# Secreted proteins of Staphylococcus aureus USA300 LAC after 3 hours of growth in TSB (1 to 279 of 1398)

Strain USA300 LAC was grown in tryptic soy broth for 3 hours and the culture supernatant was separated from the cells. Proteins in the supernatant were digested and quantified by data-independent acquisition mass spectrometry. S. aureus releases many virulence factors, including toxins, proteases and immune-evasion proteins, and some cytoplasmic proteins also reach the medium through cell lysis.

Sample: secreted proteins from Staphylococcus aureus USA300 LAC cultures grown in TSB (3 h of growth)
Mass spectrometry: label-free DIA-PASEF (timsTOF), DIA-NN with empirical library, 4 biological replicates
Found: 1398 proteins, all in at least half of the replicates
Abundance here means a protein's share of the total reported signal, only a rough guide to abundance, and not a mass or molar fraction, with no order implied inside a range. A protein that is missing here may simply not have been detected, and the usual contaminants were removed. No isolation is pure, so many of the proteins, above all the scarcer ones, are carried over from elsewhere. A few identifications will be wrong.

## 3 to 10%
triacylglycerol lipase (SAUSA300_0320); CHAP domain family (SAUSA300_0651).

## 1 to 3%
Bifunctional autolysin (atl); Fibrinogen-binding protein (efb); Type VII secretion system extracellular protein A (esxA); Lipoteichoic acid synthase (ltaS); Panton-Valentine leukocidin, LukS-PV (lukS-PV); Thermonuclease (nuc); Phenol-soluble modulin alpha 1 peptide (psmA1); Phenol-soluble modulin alpha 4 peptide (psmA4); 5'-nucleotidase, lipoprotein e(P4) family (SAUSA300_0307); Putative lipoprotein (SAUSA300_0372); Uncharacterized protein (SAUSA300_0602); Putative surface protein (SAUSA300_0883); Staphopain A (SAUSA300_1890); Uncharacterized protein (SAUSA300_2164); N-acetylmuramoyl-L-alanine amidase domain protein (SAUSA300_2579).
Immunoglobulin-binding protein Sbi (sbi); Staphylococcal complement inhibitor (scn); N-acetylmuramoyl-L-alanine amidase sle1 (sle1); Secretory antigen SsaA (ssaA); Serine protease (sspA); Cysteine protease (sspB).

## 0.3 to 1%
Neutral metalloproteinase (aur); Clumping factor A (clfA); Ear protein (ear); Glyceraldehyde-3-phosphate dehydrogenase (gap); Probable transglycosylase IsaA (isaA); Immunodominant staphylococcal antigen B (isaB); Iron-regulated surface determinant protein A (isdA); triacylglycerol lipase (lip); Panton-Valentine leukocidin, LukF-PV (lukF-PV); Foldase protein PrsA (prsA); Large ribosomal subunit protein uL11 (rplK); Large ribosomal subunit protein bL12 (rplL); Large ribosomal subunit protein uL13 (rplM); Large ribosomal subunit protein bL17 (rplQ); Large ribosomal subunit protein uL22 (rplV).
Large ribosomal subunit protein bL27 (rpmA); Small ribosomal subunit protein uS9 (rpsI); Staphylokinase (sak); Putative staphyloxanthin biosynthesis protein (SAUSA300_0277); Enterotoxin-like toxin X (SAUSA300_0370); Putative lipoprotein (SAUSA300_0693); Alpha-hemolysin (SAUSA300_1058); Antibacterial protein (SAUSA300_1067); Uncharacterized leukocidin-like protein 1 (SAUSA300_1974); Uncharacterized leukocidin-like protein 2 (SAUSA300_1975); Delta-hemolysin (SAUSA300_1988); Putative cell wall surface anchor family protein (SAUSA300_2436); Staphylococcal enterotoxin K (sek); Staphylococcal enterotoxin Q (seq); Elongation factor Tu (tuf).

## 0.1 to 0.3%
Acyl carrier protein (acpP); Alkyl hydroperoxide reductase C (ahpC); Chemotaxis inhibitory protein (chp); Clumping factor B (clfB); ATP-dependent Clp protease proteolytic subunit (clpP); Staphylocoagulase (coa); Cysteine synthase (cysK); Chaperone protein DnaK (dnaK); Elongation factor P (efp); Extracellular matrix protein-binding protein emp (emp); Enolase (eno); Type VII secretion system accessory factor EsaA (esaA); Fructose-bisphosphate aldolase (fba); Fructose-bisphosphate aldolase class 1 (fda); Truncated FmtB protein (fmtB); Fibronectin-binding protein A (fnbA); Ribosome-recycling factor (frr); Cell division protein FtsZ (ftsZ); Elongation factor G (fusA).
Glycerophosphoryl diester phosphodiesterase (glpQ); Inosine-5'-monophosphate dehydrogenase (guaB); Gamma-hemolysin component B (hlgB); DNA-binding protein HU (hup); Dihydrolipoyl dehydrogenase (lpdA); Glycyl-glycine endopeptidase LytM (lytM); Pyruvate dehydrogenase E1 component subunit beta (pdhB); Pyridoxal 5'-phosphate synthase subunit PdxS (pdxS); Phosphoglycerate kinase (pgk); 1-phosphatidylinositol phosphodiesterase (plc); Pyruvate kinase (pyk); Dihydroorotase (pyrC); Large ribosomal subunit protein uL1 (rplA); Large ribosomal subunit protein uL5 (rplE); Large ribosomal subunit protein uL6 (rplF); Large ribosomal subunit protein uL10 (rplJ); Large ribosomal subunit protein uL14 (rplN); Large ribosomal subunit protein bL21 (rplU); Large ribosomal subunit protein uL23 (rplW).
Large ribosomal subunit protein bL25 (rplY); Large ribosomal subunit protein uL30 (rpmD); Large ribosomal subunit protein bL36 (rpmJ); DNA-directed RNA polymerase subunit alpha (rpoA); Small ribosomal subunit protein uS3 (rpsC); Small ribosomal subunit protein uS5 (rpsE); Small ribosomal subunit protein bS6 (rpsF); Small ribosomal subunit protein uS8 (rpsH); Small ribosomal subunit protein uS10 (rpsJ); Small ribosomal subunit protein uS13 (rpsM); Small ribosomal subunit protein uS19 (rpsS); 5'-nucleotidase family protein (SAUSA300_0025); DNA-binding protein (SAUSA300_0146); Putative surface protein (SAUSA300_0408); Uncharacterized lipoprotein SAUSA300_0419 (SAUSA300_0419); ABC transporter, substrate-binding protein (SAUSA300_0618); Uncharacterized protein (SAUSA300_0681); Cold shock protein CspA (SAUSA300_0777); Phage capsid protein (SAUSA300_0812).
Transcriptional regulator (SAUSA300_0958); Chitinase-related protein (SAUSA300_0964); Dihydrolipoamide acetyltransferase component of pyruvate dehydrogenase complex (SAUSA300_0995); UPF0478 protein SAUSA300_1685 (SAUSA300_1685); FAD-dependent urate hydroxylase HpyO/Asp monooxygenase CreE-like FAD/NAD(P)-binding domain-containing protein (SAUSA300_1716); Conserved hypothetical phage protein (SAUSA300_1932); Phi77 ORF045-like protein (SAUSA300_1937); Phi77 ORF006-like protein, putative capsid protein (SAUSA300_1938); Iron compound ABC transporter, iron compound-binding protein (SAUSA300_2235); Amino acid ABC transporter, amino acid-binding protein (SAUSA300_2359); Uncharacterized protein (SAUSA300_2482); Serine-aspartate repeat-containing protein D (sdrD); Serine-aspartate repeat-containing protein E (sdrE); Serine-aspartate repeat family protein, SdrH (sdrH); Iron compound ABC transporter, iron compound-binding protein SirA (sirA); Serine protease SplB (splB); Serine protease SplC (splC); Serine protease SplD (splD); Trigger factor (tig).
Triosephosphate isomerase (tpiA); Elongation factor Ts (tsf); Preprotein translocase, YajC subunit (yajC).

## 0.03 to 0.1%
Acetate kinase (ackA); Arginine--tRNA ligase (argS); Alkaline shock protein 23 (asp23); ATP synthase subunit alpha (atpA); ATP synthase subunit beta (atpD); Catabolite control protein A (ccpA); ATP-dependent Clp protease ATP-binding subunit ClpX (clpX); Global transcriptional regulator CodY (codY); PTS system glucose-specific EIIA component (crr); Cold shock protein CspA (cspA); Purine nucleoside phosphorylase DeoD-type (deoD); D-alanine--D-alanyl carrier protein ligase (dltA); Beta sliding clamp (dnaN); 3-oxoacyl-[acyl-carrier-protein] synthase 2 (fabF); 3-oxoacyl-[acyl-carrier-protein] reductase (fabG); Formate--tetrahydrofolate ligase (fhs); Flotillin-like protein FloA (floA); FPRL1 inhibitory protein (flr); Bacterial non-heme ferritin (ftnA); Cell division protein FtsA (ftsA); ATP-dependent zinc metalloprotease FtsH (ftsH); Aspartyl/glutamyl-tRNA(Asn/Gln) amidotransferase subunit B (gatB); Aspartyl/glutamyl-tRNA(Asn/Gln) amidotransferase subunit C (gatC); Glutamine--fructose-6-phosphate aminotransferase [isomerizing] (glmS); Glutamine synthetase (glnA); Glutamate--tRNA ligase (gltX).
Serine hydroxymethyltransferase (glyA); Glycine--tRNA ligase (glyQS); 6-phosphogluconate dehydrogenase, decarboxylating (gnd); 2,3-bisphosphoglycerate-independent phosphoglycerate mutase (gpmI); Chaperonin GroEL (groEL); Co-chaperonin GroES (groES); Protein GrpE (grpE); GMP synthase [glutamine-hydrolyzing] (guaA); Protein/nucleic acid deglycase HchA (hchA); Hyaluronate lyase (hysA); Isoleucine--tRNA ligase (ileS); Branched-chain-amino-acid aminotransferase (ilvE); Iron-regulated surface determinant protein H (isdH); L-lactate dehydrogenase 1 (ldh1); L-lactate dehydrogenase 2 (ldh2); Leukotoxin LukD (lukD); Leukotoxin LukE (lukE); S-ribosylhomocysteine lyase (luxS); Lysine--tRNA ligase (lysS); Probable cell wall hydrolase LytN (lytN); 1,4-dihydroxy-2-naphthoyl-CoA synthase (menB); Methionine--tRNA ligase (metS); Probable malate:quinone oxidoreductase (mqo); Cell shape-determining protein MreC (mreC); N-acetylmuramic acid 6-phosphate etherase (murQ); Penicillin binding protein 2 (pbp2).
Penicillin-binding protein 3 (pbp3); Pyruvate dehydrogenase E1 component subunit alpha (pdhA); Oligopeptidase F (pepF); ATP-dependent 6-phosphofructokinase (pfkA); Glucose-6-phosphate isomerase (pgi); Probable manganese-dependent inorganic pyrophosphatase (ppaC); Phosphate acetyltransferase (pta); Phosphoenolpyruvate-protein phosphotransferase (ptsI); N5-carboxyaminoimidazole ribonucleotide mutase (purE); CTP synthase (pyrG); Protein RecA (recA); Ribonuclease J 2 (rnj2); Large ribosomal subunit protein uL2 (rplB); Large ribosomal subunit protein uL4 (rplD); Large ribosomal subunit protein bL9 (rplI); Large ribosomal subunit protein uL15 (rplO); Large ribosomal subunit protein uL18 (rplR); Large ribosomal subunit protein bL19 (rplS); Large ribosomal subunit protein bL20 (rplT); Large ribosomal subunit protein uL24 (rplX); Large ribosomal subunit protein uL29 (rpmC); Large ribosomal subunit protein bL31B (rpmE2); Large ribosomal subunit protein bL33B (rpmG2); DNA-directed RNA polymerase subunit beta (rpoB); DNA-directed RNA polymerase subunit beta' (rpoC); Small ribosomal subunit protein bS1 (rpsA).
Small ribosomal subunit protein uS2 (rpsB); Small ribosomal subunit protein uS4 (rpsD); Small ribosomal subunit protein bS16 (rpsP); Small ribosomal subunit protein uS17 (rpsQ); Small ribosomal subunit protein bS20 (rpsT); Transcriptional regulator SarA (sarA); HTH-type transcriptional regulator SarR (sarR); Uncharacterized lipoprotein SAUSA300_0100 (SAUSA300_0100); Cell wall surface anchor family protein (SAUSA300_0136); Acyl-CoA dehydrogenase (SAUSA300_0177); ABC transporter, substrate-binding protein (SAUSA300_0231); Uncharacterized protein (SAUSA300_0274); Myeloperoxidase inhibitor SPIN (SAUSA300_0409); Uncharacterized protein (SAUSA300_0422); Lipoprotein (SAUSA300_0437); Polyribonucleotide nucleotidyltransferase (SAUSA300_0486); 3-hexulose-6-phosphate synthase (SAUSA300_0555); DoxX family protein (SAUSA300_0692); Ribonucleoside-diphosphate reductase (SAUSA300_0716); ribonucleoside-diphosphate reductase (SAUSA300_0717); Transferrin receptor (SAUSA300_0721); Putative lipoprotein (SAUSA300_0769); Extracellular matrix and plasma binding protein (SAUSA300_0775); Lipoprotein (SAUSA300_0798); Pathogenicity island protein (SAUSA300_0807); UPF0337 protein SAUSA300_0816 (SAUSA300_0816).
Iron-sulfur cluster assembly SufBD family protein SAUSA300_0822 (SAUSA300_0822); Type II NADH:quinone oxidoreductase (SAUSA300_0844); Putative peptidyl-prolyl cis-trans isomerase (SAUSA300_0857); Uncharacterized protein SAUSA300_0871 (SAUSA300_0871); Enoyl-[acyl-carrier-protein] reductase [NADPH] (SAUSA300_0912); Putative lipoprotein (SAUSA300_0992); Heme ABC transporter permease (SAUSA300_1031); Fibrinogen-binding protein (SAUSA300_1052); Staphylococcal complement inhibitor (SAUSA300_1056); Uncharacterized protein (SAUSA300_1118); CAP domain-containing protein (SAUSA300_1236); ABC transporter, ATP-binding protein (SAUSA300_1285); Uncharacterized protein (SAUSA300_1440); Putative lipoprotein (SAUSA300_1492); Putative universal stress protein SAUSA300_1656 (SAUSA300_1656); Serine protease HtrA-like (SAUSA300_1674); Phenylalanyl-tRNA synthetase (Beta subunit) (SAUSA300_1688); Transaldolase (SAUSA300_1725); DUF4888 domain-containing protein (SAUSA300_1759); UPF0342 protein SAUSA300_1795 (SAUSA300_1795); Uncharacterized protein (SAUSA300_1904); Thioredoxin family protein (SAUSA300_1909); Putative phage-related DNA recombination protein (SAUSA300_1960); Iron compound ABC transporter, iron compound-binding protein (SAUSA300_2136); Putative transcriptional regulator (SAUSA300_2259); Carboxymuconolactone decarboxylase-like domain-containing protein (SAUSA300_2418).
Hydroxymethylglutaryl-CoA synthase (SAUSA300_2484); Acyltransferase (SAUSA300_2504); Putative phage infection protein (SAUSA300_2578); Putative surface anchored protein (SAUSA300_2581); Cold shock protein CspA (SAUSA300_2639); Probable transglycosylase SceD (sceD); Serine protease SplE (splE); FeS assembly ATPase SufC (sufC); FeS assembly protein SufD (sufD); Ribitol-5-phosphate cytidylyltransferase 1 (tarI1); Transketolase (tkt); Thiol peroxidase (tpx); Signal transduction protein TRAP (traP); Thioredoxin reductase (trxB); Uracil phosphoribosyltransferase (upp); Xanthine phosphoribosyltransferase (xpt); Glucose-6-phosphate 1-dehydrogenase (zwf).

The list is rich in known exoproteins: immune-evasion factors (Sbi, Efb, SCIN), proteases (staphopain A, SspA, SspB, aureolysin), Panton-Valentine leukocidin subunits, alpha- and delta-hemolysin, phenol-soluble modulins and enterotoxins K and Q. Cell-wall hydrolases such as Atl, Sle1 and IsaA are also prominent. Ribosomal proteins, elongation factor Tu and glyceraldehyde-3-phosphate dehydrogenase appear too, most likely from lysed cells.